SNRPF, Sm protein F, Sus scrofa

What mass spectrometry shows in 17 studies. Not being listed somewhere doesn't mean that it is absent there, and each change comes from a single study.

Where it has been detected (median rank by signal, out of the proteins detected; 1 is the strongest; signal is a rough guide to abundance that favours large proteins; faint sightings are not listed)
• pancreatic ductal organoids — rank 750 of 8300 (1 study)
• pancreas — rank 850 of 6500 (2 studies, 820 to 880)
• liver — rank 1100 of 5600 (1 study)
• endometrium — rank 1000 of 5100 (1 study)
• lung — rank 1200 of 4600 (1 study)
• peripheral blood mononuclear cells — rank 1000 of 2800 (1 study)
• lung — rank 1300 of 4200 (2 studies)
• glomerulus — rank 780 of 1400 (1 study)
• airway leukocytes — rank 1100 of 2400 (1 study)
• cecum — rank 1500 of 3500 (1 study)
• distal colon — rank 1500 of 3200 (1 study)
• proximal colon — rank 1700 of 3500 (1 study)
• lung lower lobe — rank 1600 of 3200 (1 study)
• left atrium — rank 2200 of 5200 (1 study)
• right ventricle — rank 2200 of 5000 (1 study)
• left ventricle — rank 2200 of 5000 (1 study)
• stomach pylorus — rank 1800 of 3000 (1 study)
• right atrium — rank 2300 of 5200 (1 study)
• stomach fundus — rank 1600 of 2400 (1 study)
• lung upper lobe — rank 1900 of 2900 (1 study)
• granulosa cells — rank 1900 of 3100 (1 study)
• ileum — rank 2200 of 3300 (1 study)
• heart left ventricle — rank 2300 of 3500 (1 study)
• cerebral cortex — rank 3100 of 4600 (1 study)
• longissimus dorsi muscle — rank 3300 of 5100 (1 study)

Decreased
• 6 months vs 0 months old, large-body Lijiang pigs, in longissimus dorsi muscle of large-body Lijiang pigs: 2.3× (n=3)
• 6 months vs 0 months old, small-body Lijiang pigs, in longissimus dorsi muscle of small-body Lijiang pigs: 2.3× (n=3)